**Vitis vinifera VIT_14s0108g01330 (Chorismate mutase)**

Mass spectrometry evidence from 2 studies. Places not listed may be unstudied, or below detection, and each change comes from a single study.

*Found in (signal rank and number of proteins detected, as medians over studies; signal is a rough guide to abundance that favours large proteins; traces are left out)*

* berry mesocarp	no. 820 of 1400 (1 study)
* leaf petiole (Vitis vinifera with Grapevine red blotch virus)	no. 1600 of 4000 (1 study)
* leaf petiole	no. 1600 of 3900 (1 study)

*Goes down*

* berry mesocarp of Niagara Rosada grapevine | veraison vs pre-veraison | quantified only in Pre-veraison (n=3)
* berry mesocarp of Niagara Rosada grapevine | post-veraison vs pre-veraison | quantified only in Pre-veraison (n=3)